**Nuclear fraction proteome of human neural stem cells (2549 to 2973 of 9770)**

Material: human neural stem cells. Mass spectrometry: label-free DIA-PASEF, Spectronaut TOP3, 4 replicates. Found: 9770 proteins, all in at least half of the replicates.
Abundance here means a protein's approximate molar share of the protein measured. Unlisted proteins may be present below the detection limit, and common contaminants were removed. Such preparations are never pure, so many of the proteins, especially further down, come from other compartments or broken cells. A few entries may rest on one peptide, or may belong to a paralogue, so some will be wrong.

2549. FOXJ3 (Forkhead box protein J3); 69 ppm
2550. RAB35 (Ras-related protein Rab-35); 69 ppm
2551. RPAP3 (RNA polymerase II-associated protein 3); 69 ppm
2552. CENPU (Centromere protein U); 68 ppm
2553. CDIPT (CDP-diacylglycerol--inositol 3-phosphatidyltransferase); 68 ppm
2554. EPS15L1 (Epidermal growth factor receptor substrate 15-like 1); 68 ppm
2555. MAU2 (MAU2 chromatid cohesion factor homolog); 68 ppm
2556. FBN1 (Fibrillin-1); 68 ppm
2557. POLR2K (DNA-directed RNA polymerases I, II, and III subunit RPABC4); 68 ppm
2558. HBS1L (HBS1-like protein); 68 ppm
2559. IGSF8 (Immunoglobulin superfamily member 8); 68 ppm
2560. FABP7 (Fatty acid-binding protein, brain); 68 ppm
2561. FUNDC2 (FUN14 domain-containing protein 2); 68 ppm
2562. APP (Amyloid-beta precursor protein); 68 ppm
2563. DIABLO (Diablo IAP-binding mitochondrial protein); 68 ppm
2564. SPAST (Spastin); 68 ppm
2565. INTS15 (Integrator complex subunit 15); 68 ppm
2566. NSA2 (Ribosome biogenesis protein NSA2 homolog); 68 ppm
2567. CPNE3 (Copine-3); 68 ppm
2568. KBTBD8 (Kelch repeat and BTB domain-containing protein 8); 68 ppm
2569. CENPI (Centromere protein I); 68 ppm
2570. PKP1 (Plakophilin-1); 68 ppm
2571. ABCC1 (Multidrug resistance-associated protein 1); 68 ppm
2572. UPF2 (Regulator of nonsense transcripts 2); 68 ppm
2573. VARS1 (Valine--tRNA ligase); 68 ppm
2574. SUN2 (SUN domain-containing protein 2); 68 ppm
2575. TMTC3 (Protein O-mannosyl-transferase TMTC3); 68 ppm
2576. IMP4 (U3 small nucleolar ribonucleoprotein protein IMP4); 68 ppm
2577. GNG7 (Guanine nucleotide-binding protein G(I)/G(S)/G(O) subunit gamma-7); 68 ppm
2578. SEL1L (Protein sel-1 homolog 1); 68 ppm
2579. MAPK6 (Mitogen-activated protein kinase 6); 68 ppm
2580. FBXO22 (F-box only protein 22); 68 ppm
2581. CNPY2 (Protein canopy homolog 2); 68 ppm
2582. ZNF22 (Zinc finger protein 22); 68 ppm
2583. CLPX (ATP-dependent clpX-like chaperone, mitochondrial); 68 ppm
2584. SMS (Spermine synthase); 68 ppm
2585. NDUFA8 (NADH dehydrogenase [ubiquinone] 1 alpha subcomplex subunit 8); 67 ppm
2586. NAA15 (N-alpha-acetyltransferase 15, NatA auxiliary subunit); 67 ppm
2587. ATP2B2 (Plasma membrane calcium-transporting ATPase 2); 67 ppm
2588. LSG1 (Large subunit GTPase 1 homolog); 67 ppm
2589. SCAMP2 (Secretory carrier-associated membrane protein 2); 67 ppm
2590. PDCD6 (Programmed cell death protein 6); 67 ppm
2591. PPAT (Amidophosphoribosyltransferase); 67 ppm
2592. GPI (Glucose-6-phosphate isomerase); 67 ppm
2593. THEM6 (Protein THEM6); 67 ppm
2594. TACO1 (Translational activator of cytochrome c oxidase 1); 67 ppm
2595. CYB5A (Cytochrome b5); 67 ppm
2596. PURB (Transcriptional regulator protein Pur-beta); 67 ppm
2597. MRPL22 (Large ribosomal subunit protein uL22m); 67 ppm
2598. PMF1 (Polyamine-modulated factor 1); 67 ppm
2599. FGF2 (Fibroblast growth factor 2); 67 ppm
2600. NDC80 (Kinetochore protein NDC80 homolog); 67 ppm
2601. SHOC2 (Leucine-rich repeat protein SHOC-2); 67 ppm
2602. NOL10 (Nucleolar protein 10); 67 ppm
2603. WDR77 (Methylosome protein WDR77); 67 ppm
2604. MAP2K6 (Dual specificity mitogen-activated protein kinase kinase 6); 67 ppm
2605. DSN1 (Kinetochore-associated protein DSN1 homolog); 67 ppm
2606. TRIP11 (Thyroid receptor-interacting protein 11); 67 ppm
2607. METTL16 (RNA N(6)-adenosine-methyltransferase METTL16); 67 ppm
2608. SRGAP2 (SLIT-ROBO Rho GTPase-activating protein 2); 67 ppm
2609. SFRP2 (Secreted frizzled-related protein 2); 66 ppm
2610. MRFAP1 (MORF4 family-associated protein 1); 66 ppm
2611. MRPS18B (Small ribosomal subunit protein mS40); 66 ppm
2612. USP14 (Ubiquitin carboxyl-terminal hydrolase 14); 66 ppm
2613. CCNY (Cyclin-Y); 66 ppm
2614. EMC3 (ER membrane protein complex subunit 3); 66 ppm
2615. CD200 (OX-2 membrane glycoprotein); 66 ppm
2616. D2HGDH (D-2-hydroxyglutarate dehydrogenase, mitochondrial); 66 ppm
2617. CTPS2 (CTP synthase 2); 66 ppm
2618. EFNA5 (Ephrin-A5); 66 ppm
2619. CHD1 (Chromodomain-helicase-DNA-binding protein 1); 66 ppm
2620. MTHFD1L (Monofunctional C1-tetrahydrofolate synthase, mitochondrial); 66 ppm
2621. COL4A2 (Collagen alpha-2(IV) chain); 66 ppm
2622. HSP90AB2P (Putative heat shock protein HSP 90-beta 2); 66 ppm
2623. AIMP2 (Aminoacyl tRNA synthase complex-interacting multifunctional protein 2); 66 ppm
2624. EZH2 (Histone-lysine N-methyltransferase EZH2); 66 ppm
2625. TAF5L (TAF5-like RNA polymerase II p300/CBP-associated factor-associated factor 65 kDa subunit 5L); 66 ppm
2626. PCCA (Propionyl-CoA carboxylase alpha chain, mitochondrial); 66 ppm
2627. WARS1 (Tryptophan--tRNA ligase, cytoplasmic); 66 ppm
2628. TAOK1 (Serine/threonine-protein kinase TAO1); 66 ppm
2629. G6PD (Glucose-6-phosphate 1-dehydrogenase); 66 ppm
2630. CABIN1 (Calcineurin-binding protein cabin-1); 66 ppm
2631. SV2A (Synaptic vesicle glycoprotein 2A); 66 ppm
2632. L3MBTL3 (Lethal(3)malignant brain tumor-like protein 3); 66 ppm
2633. AMPD1 (AMP deaminase 1); 66 ppm
2634. SUMO2 (Small ubiquitin-related modifier 2); 66 ppm
2635. NR2F1 (COUP transcription factor 1); 66 ppm
2636. ZMAT2 (Zinc finger matrin-type protein 2); 66 ppm
2637. RSL24D1 (Probable ribosome biogenesis protein RLP24); 66 ppm
2638. TMEM106B (Transmembrane protein 106B); 66 ppm
2639. MRPS31 (Small ribosomal subunit protein mS31); 66 ppm
2640. SETD1A (Histone-lysine N-methyltransferase SETD1A); 66 ppm
2641. MT-ATP8 (ATP synthase F(0) complex subunit 8); 66 ppm
2642. TMEM128 (Transmembrane protein 128); 66 ppm
2643. MMTAG2 (Multiple myeloma tumor-associated protein 2); 66 ppm
2644. JAG1 (Protein jagged-1); 66 ppm
2645. ZZZ3 (ZZ-type zinc finger-containing protein 3); 66 ppm
2646. MAVS (Mitochondrial antiviral-signaling protein); 66 ppm
2647. CARS1 (Cysteine--tRNA ligase, cytoplasmic); 65 ppm
2648. TAF6L (TAF6-like RNA polymerase II p300/CBP-associated factor-associated factor 65 kDa subunit 6L); 65 ppm
2649. RNPEPL1 (Aminopeptidase RNPEPL1); 65 ppm
2650. CKMT1A (Creatine kinase U-type, mitochondrial); 65 ppm
2651. FAM50A (Protein FAM50A); 65 ppm
2652. NSFL1C (NSFL1 cofactor p47); 65 ppm
2653. GRB2 (Growth factor receptor-bound protein 2); 65 ppm
2654. NAXE (NAD(P)H-hydrate epimerase); 65 ppm
2655. BICRA (BRD4-interacting chromatin-remodeling complex-associated protein); 65 ppm
2656. VPS33B (Vacuolar protein sorting-associated protein 33B); 65 ppm
2657. PLEKHA7 (Pleckstrin homology domain-containing family A member 7); 65 ppm
2658. CKAP2L (Cytoskeleton-associated protein 2-like); 65 ppm
2659. GNAZ (Guanine nucleotide-binding protein G(z) subunit alpha); 65 ppm
2660. SNAPIN (SNARE-associated protein Snapin); 65 ppm
2661. MRPS7 (Small ribosomal subunit protein uS7m); 65 ppm
2662. CDCA7L (Cell division cycle-associated 7-like protein); 65 ppm
2663. AP3D1 (AP-3 complex subunit delta-1); 65 ppm
2664. PPP2R5C (Serine/threonine-protein phosphatase 2A 56 kDa regulatory subunit gamma isoform); 65 ppm
2665. LRIG1 (Leucine-rich repeats and immunoglobulin-like domains protein 1); 65 ppm
2666. DDX51 (ATP-dependent RNA helicase DDX51); 65 ppm
2667. SPC25 (Kinetochore protein Spc25); 65 ppm
2668. MRPL17 (Large ribosomal subunit protein bL17m); 65 ppm
2669. FAM120B (Constitutive coactivator of peroxisome proliferator-activated receptor gamma); 65 ppm
2670. DCTPP1 (dCTP pyrophosphatase 1); 65 ppm
2671. DENND2B (DENN domain-containing protein 2B); 65 ppm
2672. BST2 (Bone marrow stromal antigen 2); 64 ppm
2673. CLINT1 (Clathrin interactor 1); 64 ppm
2674. HOMEZ (Homeobox and leucine zipper protein Homez); 64 ppm
2675. SP1 (Transcription factor Sp1); 64 ppm
2676. SRM (Spermidine synthase); 64 ppm
2677. MRPL40 (Large ribosomal subunit protein mL40); 64 ppm
2678. PTTG1IP (Pituitary tumor-transforming gene 1 protein-interacting protein); 64 ppm
2679. NELFCD (Negative elongation factor C/D); 64 ppm
2680. VPS26A (Vacuolar protein sorting-associated protein 26A); 64 ppm
2681. POLD2 (DNA polymerase delta subunit 2); 64 ppm
2682. ASPM (Abnormal spindle-like microcephaly-associated protein); 64 ppm
2683. LRIG2 (Leucine-rich repeats and immunoglobulin-like domains protein 2); 64 ppm
2684. AEBP2 (Zinc finger protein AEBP2); 64 ppm
2685. CAMSAP1 (Calmodulin-regulated spectrin-associated protein 1); 64 ppm
2686. VPS13A (Intermembrane lipid transfer protein VPS13A); 64 ppm
2687. RPS27A (Ubiquitin-ribosomal protein eS31 fusion protein); 64 ppm
2688. FDPS (Farnesyl pyrophosphate synthase); 64 ppm
2689. L1CAM (Neural cell adhesion molecule L1); 64 ppm
2690. PARN (Poly(A)-specific ribonuclease PARN); 64 ppm
2691. GJA1 (Gap junction alpha-1 protein); 64 ppm
2692. TMUB1 (Transmembrane and ubiquitin-like domain-containing protein 1); 64 ppm
2693. MTCH1 (Mitochondrial carrier homolog 1); 64 ppm
2694. WDR11 (WD repeat-containing protein 11); 64 ppm
2695. NOL6 (Nucleolar protein 6); 64 ppm
2696. CDCA2 (Cell division cycle-associated protein 2); 64 ppm
2697. SYNGR1 (Synaptogyrin-1); 64 ppm
2698. RBMXL1 (RNA binding motif protein, X-linked-like-1); 64 ppm
2699. NMNAT1 (Nicotinamide/nicotinic acid mononucleotide adenylyltransferase 1); 64 ppm
2700. DNAJC5 (DnaJ homolog subfamily C member 5); 63 ppm
2701. CEP41 (Centrosomal protein of 41 kDa); 63 ppm
2702. MIA3 (Transport and Golgi organization protein 1 homolog); 63 ppm
2703. SMAD3 (Mothers against decapentaplegic homolog 3); 63 ppm
2704. SNAP23 (Synaptosomal-associated protein 23); 63 ppm
2705. PDCD10 (Programmed cell death protein 10); 63 ppm
2706. ING3 (Inhibitor of growth protein 3); 63 ppm
2707. IGF1R (Insulin-like growth factor 1 receptor); 63 ppm
2708. MIS12 (Protein MIS12 homolog); 63 ppm
2709. UBE2C (Ubiquitin-conjugating enzyme E2 C); 63 ppm
2710. TOPBP1 (DNA topoisomerase 2-binding protein 1); 63 ppm
2711. NOVA2 (RNA-binding protein Nova-2); 63 ppm
2712. DCLK1 (Serine/threonine-protein kinase DCLK1); 63 ppm
2713. ELF2 (ETS-related transcription factor Elf-2); 63 ppm
2714. LIMD2 (LIM domain-containing protein 2); 63 ppm
2715. ESCO1 (N-acetyltransferase ESCO1); 63 ppm
2716. PTPRJ (Receptor-type tyrosine-protein phosphatase eta); 63 ppm
2717. NPAS2 (Neuronal PAS domain-containing protein 2); 63 ppm
2718. TEAD2 (Transcriptional enhancer factor TEF-4); 63 ppm
2719. ERI3 (ERI1 exoribonuclease 3); 63 ppm
2720. POLR3A (DNA-directed RNA polymerase III subunit RPC1); 63 ppm
2721. SLC31A1 (High affinity copper uptake protein 1); 63 ppm
2722. ETFA (Electron transfer flavoprotein subunit alpha, mitochondrial); 63 ppm
2723. EMC4 (ER membrane protein complex subunit 4); 63 ppm
2724. TENM3 (Teneurin-3); 63 ppm
2725. NDUFA12 (NADH dehydrogenase [ubiquinone] 1 alpha subcomplex subunit 12); 63 ppm
2726. PELO (Protein pelota homolog); 62 ppm
2727. POLE (DNA polymerase epsilon catalytic subunit A); 62 ppm
2728. SORBS1 (Sorbin and SH3 domain-containing protein 1); 62 ppm
2729. PSMC4 (26S proteasome regulatory subunit 6B); 62 ppm
2730. AP1B1 (AP-1 complex subunit beta-1); 62 ppm
2731. SRP72 (Signal recognition particle subunit SRP72); 62 ppm
2732. EIF3M (Eukaryotic translation initiation factor 3 subunit M); 62 ppm
2733. FAM3C (Protein FAM3C); 62 ppm
2734. C2CD5 (C2 domain-containing protein 5); 62 ppm
2735. NAA35 (N-alpha-acetyltransferase 35, NatC auxiliary subunit); 62 ppm
2736. SNX4 (Sorting nexin-4); 62 ppm
2737. RUFY2 (RUN and FYVE domain-containing protein 2); 62 ppm
2738. ACOT13 (Acyl-coenzyme A thioesterase 13); 62 ppm
2739. TCF7L1 (Transcription factor 7-like 1); 62 ppm
2740. TXNRD3 (Thioredoxin reductase 3); 62 ppm
2741. HOMER1 (Homer protein homolog 1); 62 ppm
2742. KPNA6 (Importin subunit alpha-7); 62 ppm
2743. EIF1AX (Eukaryotic translation initiation factor 1A, X-chromosomal); 62 ppm
2744. IGLON5 (IgLON family member 5); 62 ppm
2745. KMT2D (Histone-lysine N-methyltransferase 2D); 62 ppm
2746. CUL4A (Cullin-4A); 62 ppm
2747. SRI (Sorcin); 62 ppm
2748. INTS6 (Integrator complex subunit 6); 62 ppm
2749. NME4 (Nucleoside diphosphate kinase, mitochondrial); 62 ppm
2750. MORC3 (MORC family CW-type zinc finger protein 3); 62 ppm
2751. TLR3 (Toll-like receptor 3); 62 ppm
2752. KLC1 (Kinesin light chain 1); 62 ppm
2753. APOA5 (Apolipoprotein A-V); 62 ppm
2754. SSU72 (RNA polymerase II subunit A C-terminal domain phosphatase SSU72); 62 ppm
2755. PARP2 (Poly [ADP-ribose] polymerase 2); 62 ppm
2756. UBE2E1 (Ubiquitin-conjugating enzyme E2 E1); 62 ppm
2757. PLOD3 (Multifunctional procollagen lysine hydroxylase and glycosyltransferase LH3); 62 ppm
2758. ZNF148 (Zinc finger protein 148); 62 ppm
2759. MLLT1 (Protein ENL); 62 ppm
2760. ANAPC10 (Anaphase-promoting complex subunit 10); 61 ppm
2761. SCD5 (Stearoyl-CoA desaturase 5); 61 ppm
2762. VKORC1 (Vitamin K epoxide reductase complex subunit 1); 61 ppm
2763. SIX5 (Homeobox protein SIX5); 61 ppm
2764. UNC119B (Protein unc-119 homolog B); 61 ppm
2765. RAB8A (Ras-related protein Rab-8A); 61 ppm
2766. ABI1 (Abl interactor 1); 61 ppm
2767. ZNF292 (Zinc finger protein 292); 61 ppm
2768. SOX1 (Transcription factor SOX-1); 61 ppm
2769. TBP (TATA-box-binding protein); 61 ppm
2770. HMGXB4 (HMG domain-containing protein 4); 61 ppm
2771. TEX9 (Testis-expressed protein 9); 61 ppm
2772. ZNF48 (Zinc finger protein 48); 61 ppm
2773. INTS2 (Integrator complex subunit 2); 61 ppm
2774. CA14 (Carbonic anhydrase 14); 61 ppm
2775. BRK1 (Protein BRICK1); 61 ppm
2776. SLX9 (Ribosome biogenesis protein SLX9 homolog); 61 ppm
2777. HECTD4 (Probable E3 ubiquitin-protein ligase HECTD4); 61 ppm
2778. CHD3 (Chromodomain-helicase-DNA-binding protein 3); 61 ppm
2779. ERLEC1 (Endoplasmic reticulum lectin 1); 61 ppm
2780. RAD54L2 (Helicase ARIP4); 61 ppm
2781. ATAD5 (ATPase family AAA domain-containing protein 5); 61 ppm
2782. FXR2 (RNA-binding protein FXR2); 61 ppm
2783. MMS22L (Protein MMS22-like); 61 ppm
2784. PRDM16 (Histone-lysine N-methyltransferase PRDM16); 61 ppm
2785. ITGA7 (Integrin alpha-7); 61 ppm
2786. PLPBP (Pyridoxal phosphate homeostasis protein); 61 ppm
2787. CNNM3 (Metal transporter CNNM3); 61 ppm
2788. SIRT6 (NAD-dependent protein deacylase sirtuin-6); 61 ppm
2789. RBM45 (RNA-binding protein 45); 61 ppm
2790. KLHL7 (Kelch-like protein 7); 61 ppm
2791. HEXB (Beta-hexosaminidase subunit beta); 61 ppm
2792. NOP10 (H/ACA ribonucleoprotein complex subunit 3); 61 ppm
2793. TATDN1 (Deoxyribonuclease TATDN1); 61 ppm
2794. POLD1 (DNA polymerase delta catalytic subunit); 61 ppm
2795. NME1 (Nucleoside diphosphate kinase A); 61 ppm
2796. POLR2L (DNA-directed RNA polymerases I, II, and III subunit RPABC5); 61 ppm
2797. ZNF592 (Zinc finger protein 592); 60 ppm
2798. POLR2D (DNA-directed RNA polymerase II subunit RPB4); 60 ppm
2799. MTPAP (Poly(A) RNA polymerase, mitochondrial); 60 ppm
2800. TONSL (Tonsoku-like protein); 60 ppm
2801. HOMER3 (Homer protein homolog 3); 60 ppm
2802. WDR74 (WD repeat-containing protein 74); 60 ppm
2803. SLC27A1 (Long-chain fatty acid transport protein 1); 60 ppm
2804. COLGALT2 (Procollagen galactosyltransferase 2); 60 ppm
2805. EMC6 (ER membrane protein complex subunit 6); 60 ppm
2806. BTAF1 (TATA-binding protein-associated factor 172); 60 ppm
2807. TMEM201 (Transmembrane protein 201); 60 ppm
2808. CCDC167 (Coiled-coil domain-containing protein 167); 60 ppm
2809. ROCK1 (Rho-associated protein kinase 1); 60 ppm
2810. COMT (Catechol O-methyltransferase); 60 ppm
2811. COA3 (Cytochrome c oxidase assembly factor 3 homolog, mitochondrial); 60 ppm
2812. CLPB (Mitochondrial disaggregase); 60 ppm
2813. NAA25 (N-alpha-acetyltransferase 25, NatB auxiliary subunit); 60 ppm
2814. DNAH3 (Dynein axonemal heavy chain 3); 60 ppm
2815. PPP1R21 (Protein phosphatase 1 regulatory subunit 21); 60 ppm
2816. KIAA1143 (Uncharacterized protein KIAA1143); 60 ppm
2817. TIMM44 (Mitochondrial import inner membrane translocase subunit TIM44); 60 ppm
2818. ARHGAP39 (Rho GTPase-activating protein 39); 60 ppm
2819. ZC4H2 (Zinc finger C4H2 domain-containing protein); 60 ppm
2820. ASNS (Asparagine synthetase [glutamine-hydrolyzing]); 60 ppm
2821. EPHA7 (Ephrin type-A receptor 7); 60 ppm
2822. PWWP2A (PWWP domain-containing protein 2A); 60 ppm
2823. METTL13 (eEF1A lysine and N-terminal methyltransferase); 60 ppm
2824. GIT1 (ARF GTPase-activating protein GIT1); 60 ppm
2825. KIAA0586 (Protein TALPID3); 60 ppm
2826. ZMYND11 (Zinc finger MYND domain-containing protein 11); 60 ppm
2827. CHEK1 (Serine/threonine-protein kinase Chk1); 60 ppm
2828. DESI2 (Deubiquitinase DESI2); 60 ppm, seen in 2 of 4
2829. WRN (Bifunctional 3'-5' exonuclease/ATP-dependent helicase WRN); 60 ppm
2830. PGM2 (Phosphopentomutase); 60 ppm
2831. LMF2 (Lipase maturation factor 2); 59 ppm
2832. PKP2 (Plakophilin-2); 59 ppm
2833. RBM6 (RNA-binding protein 6); 59 ppm
2834. BUD23 (18S rRNA (guanine-N(7))-methyltransferase); 59 ppm
2835. PLXNB1 (Plexin-B1); 59 ppm
2836. GLB1 (Beta-galactosidase); 59 ppm
2837. DDR1 (Epithelial discoidin domain-containing receptor 1); 59 ppm
2838. PDIA5 (Protein disulfide-isomerase A5); 59 ppm
2839. DHX35 (Probable ATP-dependent RNA helicase DHX35); 59 ppm
2840. ALDH6A1 (Methylmalonate-semialdehyde/malonate-semialdehyde dehydrogenase [acylating], mitochondrial); 59 ppm
2841. SHROOM2 (Protein Shroom2); 59 ppm
2842. FLRT3 (Leucine-rich repeat transmembrane protein FLRT3); 59 ppm
2843. ISY1 (Pre-mRNA-splicing factor ISY1 homolog); 59 ppm
2844. AGFG1 (Arf-GAP domain and FG repeat-containing protein 1); 59 ppm
2845. KATNA1 (Katanin p60 ATPase-containing subunit A1); 59 ppm
2846. HDHD5 (Haloacid dehalogenase-like hydrolase domain-containing 5); 59 ppm
2847. MPP2 (MAGUK p55 subfamily member 2); 59 ppm
2848. STRN4 (Striatin-4); 59 ppm
2849. GULP1 (PTB domain-containing engulfment adapter protein 1); 59 ppm
2850. TSPAN18 (Tetraspanin-18); 59 ppm
2851. PLIN3 (Perilipin-3); 59 ppm
2852. RAD51 (DNA repair protein RAD51 homolog 1); 59 ppm
2853. HLA-A (HLA class I histocompatibility antigen, A alpha chain); 59 ppm
2854. FBLL1 (RNA 2'-O-methyltransferase FBLL1); 59 ppm
2855. MAL2 (Protein MAL2); 59 ppm
2856. SPOP (Speckle-type POZ protein); 59 ppm
2857. LZTS2 (Leucine zipper putative tumor suppressor 2); 59 ppm
2858. OCRL (Inositol polyphosphate 5-phosphatase OCRL); 59 ppm
2859. NDUFB6 (NADH dehydrogenase [ubiquinone] 1 beta subcomplex subunit 6); 59 ppm
2860. NUF2 (Kinetochore protein Nuf2); 59 ppm
2861. C19orf53 (Leydig cell tumor 10 kDa protein homolog); 59 ppm
2862. KAT2A (Histone acetyltransferase KAT2A); 59 ppm
2863. PLEKHG3 (Pleckstrin homology domain-containing family G member 3); 59 ppm
2864. TAX1BP1 (Tax1-binding protein 1); 59 ppm
2865. MARK3 (MAP/microtubule affinity-regulating kinase 3); 58 ppm
2866. CDC123 (Translation initiation factor eIF2 assembly protein); 58 ppm
2867. POTEE (POTE ankyrin domain family member E); 58 ppm
2868. EMC7 (Endoplasmic reticulum membrane protein complex subunit 7); 58 ppm
2869. PAPOLG (Poly(A) polymerase gamma); 58 ppm
2870. PTPN2 (Tyrosine-protein phosphatase non-receptor type 2); 58 ppm
2871. RIN1 (Ras and Rab interactor 1); 58 ppm
2872. FLYWCH1 (FLYWCH-type zinc finger-containing protein 1); 58 ppm
2873. PAPSS1 (Bifunctional 3'-phosphoadenosine 5'-phosphosulfate synthase 1); 58 ppm
2874. ACADM (Medium-chain specific acyl-CoA dehydrogenase, mitochondrial); 58 ppm
2875. PSMD8 (26S proteasome non-ATPase regulatory subunit 8); 58 ppm
2876. LIX1 (Protein limb expression 1 homolog); 58 ppm
2877. INTS4 (Integrator complex subunit 4); 58 ppm
2878. VPS25 (Vacuolar protein-sorting-associated protein 25); 58 ppm
2879. DPPA4 (Developmental pluripotency-associated protein 4); 58 ppm
2880. COL1A2 (Collagen alpha-2(I) chain); 58 ppm
2881. GATAD1 (GATA zinc finger domain-containing protein 1); 58 ppm
2882. ARHGAP10 (Rho GTPase-activating protein 10); 58 ppm
2883. ALG9 (Alpha-1,2-mannosyltransferase ALG9); 58 ppm
2884. PET100 (Protein PET100 homolog, mitochondrial); 58 ppm
2885. MT-ND4 (NADH-ubiquinone oxidoreductase chain 4); 58 ppm
2886. POU3F2 (POU domain, class 3, transcription factor 2); 58 ppm
2887. ADK (Adenosine kinase); 58 ppm
2888. PLXNA1 (Plexin-A1); 58 ppm
2889. PDE9A (High affinity cGMP-specific 3',5'-cyclic phosphodiesterase 9A); 58 ppm
2890. SETD3 (Actin-histidine N-methyltransferase); 58 ppm
2891. FREM2 (FRAS1-related extracellular matrix protein 2); 58 ppm
2892. NCOA6 (Nuclear receptor coactivator 6); 58 ppm
2893. STX5 (Syntaxin-5); 58 ppm
2894. MNT (Max-binding protein MNT); 58 ppm
2895. CELF3 (CUGBP Elav-like family member 3); 58 ppm
2896. DNAJB2 (DnaJ homolog subfamily B member 2); 58 ppm
2897. NDUFS8 (NADH dehydrogenase [ubiquinone] iron-sulfur protein 8, mitochondrial); 58 ppm
2898. DNAH17 (Dynein axonemal heavy chain 17); 58 ppm
2899. STX12 (Syntaxin-12); 58 ppm
2900. DHX57 (Putative ATP-dependent RNA helicase DHX57); 58 ppm
2901. PGAP1 (GPI inositol-deacylase); 58 ppm
2902. FAM98A (Protein FAM98A); 58 ppm
2903. MYL9 (Myosin regulatory light polypeptide 9); 57 ppm
2904. MON1A (Vacuolar fusion protein MON1 homolog A); 57 ppm
2905. ROR2 (Tyrosine-protein kinase transmembrane receptor ROR2); 57 ppm
2906. PFDN2 (Prefoldin subunit 2); 57 ppm
2907. EIF4E2 (Eukaryotic translation initiation factor 4E type 2); 57 ppm
2908. LSS (Lanosterol synthase); 57 ppm
2909. BCKDHB (2-oxoisovalerate dehydrogenase subunit beta, mitochondrial); 57 ppm
2910. PSME1 (Proteasome activator complex subunit 1); 57 ppm
2911. XRCC4 (DNA repair protein XRCC4); 57 ppm
2912. ILKAP (Integrin-linked kinase-associated serine/threonine phosphatase 2C); 57 ppm
2913. PCDH7 (Protocadherin-7); 57 ppm
2914. EPHB2 (Ephrin type-B receptor 2); 57 ppm
2915. C19orf47 (Uncharacterized protein C19orf47); 57 ppm
2916. CCNL1 (Cyclin-L1); 57 ppm
2917. PREB (Guanine nucleotide-exchange factor SEC12); 57 ppm
2918. RPL36AL (Ribosomal protein eL42-like); 57 ppm
2919. NTHL1 (Endonuclease III-like protein 1); 57 ppm
2920. ZC3H7B (Zinc finger CCCH domain-containing protein 7B); 57 ppm
2921. GSTO1 (Glutathione S-transferase omega-1); 57 ppm
2922. CAP2 (Adenylyl cyclase-associated protein 2); 57 ppm
2923. CNST (Consortin); 57 ppm
2924. TSG101 (Tumor susceptibility gene 101 protein); 57 ppm
2925. ZHX1 (Zinc fingers and homeoboxes protein 1); 57 ppm
2926. ARL15 (ADP-ribosylation factor-like protein 15); 57 ppm
2927. PKP4 (Plakophilin-4); 57 ppm
2928. SYNGR2 (Synaptogyrin-2); 57 ppm
2929. GIPC1 (PDZ domain-containing protein GIPC1); 57 ppm
2930. ARMCX2 (Armadillo repeat-containing X-linked protein 2); 57 ppm
2931. AGTPBP1 (Cytosolic carboxypeptidase 1); 57 ppm
2932. SKA1 (SKA complex subunit 1); 57 ppm
2933. CGN (Cingulin); 57 ppm
2934. DNTTIP1 (Deoxynucleotidyltransferase terminal-interacting protein 1); 57 ppm
2935. MAP4K4 (Mitogen-activated protein kinase kinase kinase kinase 4); 57 ppm
2936. UBQLN1 (Ubiquilin-1); 57 ppm
2937. SNRPB (Small nuclear ribonucleoprotein-associated proteins B and B'); 56 ppm
2938. RPLP0P6 (Putative ribosomal protein uL10-like); 56 ppm
2939. NTMT1 (N-terminal Xaa-Pro-Lys N-methyltransferase 1); 56 ppm
2940. ERCC6L (DNA excision repair protein ERCC-6-like); 56 ppm
2941. CCDC137 (Coiled-coil domain-containing protein 137); 56 ppm
2942. BRAP (BRCA1-associated protein); 56 ppm
2943. TBC1D24 (TBC1 domain family member 24); 56 ppm
2944. YARS2 (Tyrosine--tRNA ligase, mitochondrial); 56 ppm
2945. EI24 (Etoposide-induced protein 2.4 homolog); 56 ppm
2946. UFSP2 (Ufm1-specific protease 2); 56 ppm
2947. GDAP1 (Ganglioside-induced differentiation-associated protein 1); 56 ppm
2948. POP4 (Ribonuclease P protein subunit p29); 56 ppm
2949. NFKB1 (Nuclear factor NF-kappa-B p105 subunit); 56 ppm
2950. PAAT (ATPase PAAT); 56 ppm
2951. BCCIP (BRCA2 and CDKN1A-interacting protein); 56 ppm
2952. SPNS1 (Protein spinster homolog 1); 56 ppm
2953. EPC1 (Enhancer of polycomb homolog 1); 56 ppm
2954. BNIP1 (Vesicle transport protein SEC20); 56 ppm
2955. DIP2B (Disco-interacting protein 2 homolog B); 56 ppm
2956. INTS8 (Integrator complex subunit 8); 56 ppm
2957. PFDN5 (Prefoldin subunit 5); 56 ppm
2958. IREB2 (Iron-responsive element-binding protein 2); 56 ppm
2959. ANTXR1 (Anthrax toxin receptor 1); 56 ppm
2960. ZNF362 (Zinc finger protein 362); 56 ppm
2961. SAR1A (Small COPII coat GTPase SAR1A); 56 ppm
2962. PRKAR2B (cAMP-dependent protein kinase type II-beta regulatory subunit); 56 ppm
2963. ATF7 (Cyclic AMP-dependent transcription factor ATF-7); 56 ppm
2964. CYBC1 (Cytochrome b-245 chaperone 1); 56 ppm
2965. MTARC1 (Mitochondrial amidoxime-reducing component 1); 55 ppm
2966. DNAJC16 (DnaJ homolog subfamily C member 16); 55 ppm
2967. HMCES (Abasic site processing protein HMCES); 55 ppm
2968. LZTFL1 (Leucine zipper transcription factor-like protein 1); 55 ppm
2969. TUBGCP2 (Gamma-tubulin complex component 2); 55 ppm
2970. ERC1 (ELKS/Rab6-interacting/CAST family member 1); 55 ppm
2971. MED14 (Mediator of RNA polymerase II transcription subunit 14); 55 ppm
2972. ERCC4 (DNA repair endonuclease XPF); 55 ppm
2973. TBCD (Tubulin-specific chaperone D); 55 ppm